## Sphingolipid species in whole retina of wild-type male mice on a control amino acid diet

Whole retinas from adult male C57BL/6J mice fed a defined control amino acid diet were extracted and measured with a targeted sphingolipid panel. The panel covers sphingoid bases, dihydroceramides, ceramides, hexosyl- and lactosylceramides, sphingomyelins, and 1-deoxysphingolipids. The 1-deoxysphingolipids form when serine palmitoyltransferase condenses palmitoyl-CoA with alanine instead of serine.

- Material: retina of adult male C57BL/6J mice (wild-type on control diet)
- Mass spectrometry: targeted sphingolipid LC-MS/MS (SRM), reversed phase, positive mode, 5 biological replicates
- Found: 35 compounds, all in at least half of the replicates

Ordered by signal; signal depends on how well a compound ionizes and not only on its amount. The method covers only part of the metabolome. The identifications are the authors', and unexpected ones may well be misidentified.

Rank	Name
1	SM 16:0;O2
2	SM 22:0;O2
3	SM 18:0;O2
4	SM 18:1;O2
5	SM 24:1;O2
6	SM 24:0;O2
7	Cer 18:1;O2/20:0
8	Cer 18:1;O2/22:0
9	SM 20:0;O2
10	SM 22:1;O2
11	Cer 18:1;O2/24:1
12	Cer 18:1;O2/16:0
13	Cer 18:1;O2/24:0
14	SM 20:1;O2
15	Cer 18:1;O2/18:0
16	Cer 18:0;O/20:0
17	HexCer 18:1;O2/16:0
18	Cer 18:0;O/18:0
19	SM 14:0;O2
20	HexCer 18:1;O2/22:0
21	Cer 18:0;O/22:0
22	Sphingosine
23	LacCer 18:1;O2/16:0
24	HexCer 18:1;O2/24:0
25	LacCer 18:1;O2/18:0
26	HexCer 18:1;O2/24:1
27	HexCer 18:1;O2/18:0
28	HexCer 18:1;O2/20:0
29	Cer 18:0;O2/16:0
30	Sphinganine
31	Cer 18:0;O2/20:0
32	Cer 18:0;O2/18:0
33	Cer 18:0;O2/22:0
34	Cer 18:0;O2/24:1
35	1-Deoxysphinganine

Sphingomyelins rank highest, led by SM 16:0, and very-long-chain ceramides such as Cer 18:1;O2/20:0 and 22:0 also rank high. The 1-deoxy ceramides (written Cer 18:0;O) sit below canonical ceramides but above the dihydroceramides, while 1-deoxysphinganine is the lowest row.